== Syntaxin-binding protein 3 (Stxbp3) in Mus musculus (entries 1 to 156 of 312) ==

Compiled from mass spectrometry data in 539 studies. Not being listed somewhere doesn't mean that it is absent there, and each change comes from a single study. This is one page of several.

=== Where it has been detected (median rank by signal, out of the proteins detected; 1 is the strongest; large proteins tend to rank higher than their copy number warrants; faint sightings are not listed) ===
- spinal cord macrophages [#620 of 8400 (1 study)]
- cortical astrocytes [#570 of 6500 (1 study)]
- glomeruli [#800 of 9700 (1 study)]
- kidney glomerulus [#860 of 8800 (1 study)]
- N9 microglia [#850 of 6300 (1 study)]
- thalamus [#1000 of 8800 (1 study)]
- activated CD4+ T cells [#770 of 4600 (2 studies, 660 to 880)]
- blood myeloid cells [#900 of 6000 (1 study)]
- liver sinusoidal endothelial cells [#1000 of 6500 (1 study)]
- podocytes [#950 of 5500 (2 studies, 890 to 1000)]
- forebrain [#1200 of 7600 (1 study)]
- KP-1 cells [#830 of 3600 (1 study)]
- glomerular endothelial cells [#930 of 4000 (1 study)]
- thoracic aorta [#1300 of 7900 (1 study)]
- colon epithelial cells [#1300 of 6800 (3 studies, 1200 to 1700)]
- preosteoclasts [#1200 of 5600 (1 study)]
- diaphragm [#1300 of 6100 (1 study)]
- mesangial cells [#960 of 3500 (1 study)]
- skin fibroblasts [#1200 of 5400 (1 study)]
- gonadal adipose tissue [#1400 of 6400 (1 study)]
- nucleus pulposus [#1200 of 4300 (1 study)]
- peritoneal macrophages [#1500 of 6800 (1 study)]
- KPK cells [#1100 of 3700 (1 study)]
- dorsal root ganglion macrophages [#790 of 1900 (1 study)]
- alveolar macrophages [#1200 of 4000 (1 study)]
- cerebral microvessels [#890 of 2300 (1 study)]
- GT1-7 cells [#1100 of 3700 (1 study)]
- liver endothelial cells [#1200 of 4100 (1 study)]
- gastrocnemius muscle [#1100 of 3400 (5 studies, 590 to 2100)]
- heart left ventricle [#1400 of 5000 (3 studies, 750 to 1900)]
- bone marrow-derived macrophages [#1400 of 5100 (11 studies, middle half 810 to 1500)]
- cortical thymic epithelial cells [#1100 of 2900 (1 study)]
- Th17 cells [#1500 of 6000 (1 study)]
- alveolar type 2 cells [#1200 of 3700 (1 study)]
- colon epithelium (Mus musculus with Citrobacter rodentium) [#1600 of 6300 (1 study)]
- lymph node T cells [#1700 of 7000 (1 study)]
- gonadal white adipocytes [#1800 of 7600 (1 study)]
- liver-recruited macrophages [#1400 of 4600 (1 study)]
- glomerulus [#1400 of 5100 (4 studies, 840 to 1600)]
- NSC-34 cells [#1600 of 6300 (1 study)]
- large intestine [#1800 of 7300 (1 study)]
- B16 cells [#1500 of 5600 (1 study)]
- macrophages [#1600 of 5500 (2 studies, 1500 to 1600)]
- osteoclasts [#1200 of 3400 (1 study)]
- MH22a cells [#1700 of 6300 (1 study)]
- brain endothelial cells [#1500 of 4900 (4 studies, 1400 to 1700)]
- reticulocytes [#1100 of 2500 (1 study)]
- ventral tegmental area [#1300 of 3200 (1 study)]
- muscle [#1300 of 3500 (2 studies, 1300 to 1400)]
- kidney [#1700 of 5500 (22 studies, middle half 1400 to 1900)]
- E0771 cells [#1800 of 6000 (1 study)]
- intestinal epithelial cells [#1900 of 7300 (1 study)]
- Y1 cells [#1300 of 3400 (1 study)]
- cultured microglia [#1900 of 7000 (1 study)]
- spleen [#1900 of 7000 (10 studies, middle half 1600 to 2400)]
- hepatoma cells [#2100 of 8600 (1 study)]
- hepatocytes [#1900 of 7100 (2 studies, 1900 to 2000)]
- ML-1 cells [#1900 of 7000 (1 study)]
- corpus callosum [#1700 of 5100 (2 studies, 1400 to 1900)]
- small intestine [#1800 of 6000 (2 studies, 1500 to 2100)]
- LLC cells [#1700 of 5500 (1 study)]
- paw skin [#1900 of 6900 (2 studies, 1900 to 2000)]
- lung [#1800 of 5700 (19 studies, middle half 1200 to 2200)]
- jejunum [#1900 of 6700 (2 studies, 1700 to 2100)]
- kidney tubules [#1800 of 6100 (2 studies, 1600 to 2100)]
- epididymal white adipose tissue [#1800 of 5500 (4 studies, 1100 to 2000)]
- frontal cortex [#1800 of 5400 (2 studies, 980 to 2500)]
- subcutaneous adipose tissue [#1900 of 6200 (2 studies, 1700 to 2200)]
- sciatic nerve [#1900 of 6400 (5 studies, 960 to 2200)]
- right atrium [#1800 of 5500 (2 studies, 1600 to 2000)]
- astrocytes [#2000 of 6800 (2 studies, 1800 to 2300)]
- back skin dermis [#1100 of 1900 (1 study)]
- cardiomyocytes [#1900 of 5800 (2 studies, 1800 to 2100)]
- ear dermis [#1100 of 2000 (1 study)]
- lung fibroblasts [#2200 of 7100 (1 study)]
- splenic red pulp macrophages [#2100 of 6400 (1 study)]
- cortex [#2100 of 6700 (1 study)]
- superior mesenteric artery [#1300 of 2400 (1 study)]
- aortic root [#1300 of 2400 (1 study)]
- left atrium [#1900 of 5300 (2 studies, 1700 to 2000)]
- lens fiber cells [#1300 of 2300 (1 study)]
- quadriceps muscle [#1500 of 3100 (3 studies, 1200 to 2000)]
- submandibular gland [#1600 of 3900 (1 study)]
- B cells [#2200 of 6800 (2 studies, 1900 to 2400)]
- naive CD4+ T cells [#1700 of 4200 (2 studies, 1600 to 1800)]
- fibroblasts [#2100 of 6400 (2 studies, 1500 to 2800)]
- visceral adipose tissue [#2100 of 6400 (2 studies, 1700 to 2600)]
- subcutaneous white adipose tissue [#2100 of 6100 (3 studies, 1600 to 2100)]
- C2C12 myotubes [#2000 of 5400 (2 studies, 1600 to 2300)]
- microglia [#2000 of 5600 (10 studies, middle half 1200 to 3000)]
- ileum [#2100 of 6100 (1 study)]
- distal colon [#2100 of 6000 (1 study)]
- cecal submucosal edema [#1200 of 2100 (1 study)]
- brain [#2100 of 5900 (30 studies, middle half 1800 to 2700)]
- cerebellum [#2100 of 5700 (8 studies, middle half 1900 to 3200)]
- aorta [#1900 of 4400 (3 studies, 1600 to 2200)]
- TtT/GF cells [#1200 of 2000 (1 study)]
- spinal cord [#1600 of 3400 (4 studies, 910 to 2200)]
- skin [#2100 of 5400 (2 studies, 1400 to 2700)]
- small intestine epithelium [#1800 of 4200 (2 studies, 1500 to 2200)]
- Hoxb8-derived macrophages [#2000 of 5100 (2 studies, 1900 to 2100)]
- intestine [#2500 of 7600 (3 studies, 1800 to 4200)]
- cecum [#1800 of 4200 (1 study)]
- nucleus accumbens [#2100 of 5400 (1 study)]
- striatum [#2100 of 5400 (8 studies, middle half 1300 to 3000)]
- bone marrow [#2500 of 7600 (2 studies, 1800 to 3200)]
- adipose tissue [#2300 of 6500 (1 study)]
- circle of Willis [#1800 of 4000 (1 study)]
- proximal colon [#2200 of 5900 (1 study)]
- hypothalamus [#2300 of 6300 (5 studies, 1500 to 3000)]
- gastric epithelial cells [#1900 of 4400 (1 study)]
- skeletal muscle [#1800 of 3700 (11 studies, middle half 1600 to 2200)]
- midbrain [#2100 of 5100 (1 study)]
- tibialis anterior muscle [#1500 of 2500 (2 studies, 1400 to 1600)]
- immortalized macrophages [#2100 of 4900 (1 study)]
- intestinal crypts [#1800 of 3800 (2 studies, 1700 to 2000)]
- dorsal root ganglion [#2600 of 7900 (3 studies, 1200 to 3000)]
- tenocytes [#2400 of 6200 (1 study)]
- immortalized bone marrow-derived macrophages [#1900 of 3900 (4 studies, 1300 to 3200)]
- sperm [#2000 of 4200 (1 study)]
- right ventricle [#2100 of 4900 (3 studies, 1900 to 3000)]
- sublingual gland [#1900 of 3900 (1 study)]
- iKras PDAC cells [#2200 of 5100 (1 study)]
- heart [#2100 of 4500 (19 studies, middle half 1800 to 2600)]
- liver [#2300 of 5200 (67 studies, middle half 1600 to 2700)]
- brown adipose tissue [#2100 of 4700 (8 studies, middle half 1600 to 2300)]
- pancreas [#2700 of 7400 (2 studies, 2500 to 2900)]
- pulmonary artery smooth muscle cells [#1500 of 2200 (1 study)]
- lens [#1700 of 3100 (2 studies, 1600 to 1900)]
- bone marrow neutrophils [#2000 of 4000 (3 studies, 1800 to 2300)]
- MutuDC cells [#2600 of 6400 (1 study)]
- thymus [#2800 of 7800 (3 studies, 1700 to 3000)]
- lymph node fibroblastic reticular cells [#1700 of 2800 (1 study)]
- peritoneal exudate cells [#2200 of 4700 (1 study)]
- preMegE bone marrow progenitors [#2100 of 4200 (1 study)]
- olfactory bulb [#2300 of 5200 (2 studies, 2200 to 2500)]
- kidney medullary cells [#2100 of 4200 (1 study)]
- stomach [#2800 of 7700 (3 studies, 1900 to 2900)]
- bone marrow-derived dendritic cells (Mus musculus with Murine coronavirus) [#1700 of 2600 (1 study)]
- embryonic fibroblasts [#2600 of 6400 (21 studies, middle half 2200 to 3000)]
- Hepa 1-6 cells [#2900 of 7800 (1 study)]
- J774A.1 cells [#2500 of 5900 (1 study)]
- embryo head [#2900 of 7400 (1 study)]
- C2C12 cells [#2600 of 6100 (2 studies, 2500 to 2700)]
- IMG microglial cells [#3000 of 7700 (2 studies, 2900 to 3000)]
- dentate gyrus [#2300 of 4700 (1 study)]
- retina [#2400 of 5300 (6 studies, 2000 to 3800)]
- colon [#2200 of 4400 (8 studies, middle half 1600 to 2300)]
- soleus muscle [#2400 of 4900 (4 studies, 1900 to 2500)]
- pericytes [#2400 of 5000 (1 study)]
- Paneth cells (Mus musculus with Salmonella enterica) [#2300 of 4600 (1 study)]
- prefrontal cortex [#2500 of 5600 (4 studies, 2000 to 3200)]
- AML12 cells [#2600 of 5800 (2 studies, 1900 to 3300)]
- bone marrow monocytes [#2200 of 4100 (1 study)]
- lung neutrophils [#2200 of 4000 (2 studies)]
- bone marrow-derived dendritic cells [#1900 of 2900 (2 studies, 1700 to 2000)]